# Zea mays A0A804Q515, 23 kDa subunit of oxygen evolving system of photosystem II

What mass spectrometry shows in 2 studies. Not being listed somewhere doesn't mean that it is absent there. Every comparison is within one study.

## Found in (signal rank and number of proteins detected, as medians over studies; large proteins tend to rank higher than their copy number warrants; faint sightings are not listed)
* leaf  rank 84 of 1400 (2 studies, 38 to 130)

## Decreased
* leaves of popcorn maize seedlings of the osmotic-tolerant inbred line 1824-2; PEG osmotic stress vs control in tolerant line: 3.8x (n=3)
* leaves of popcorn maize seedlings of the osmotic-sensitive inbred line 1877-3; PEG osmotic stress vs control in sensitive line: 11x (n=3)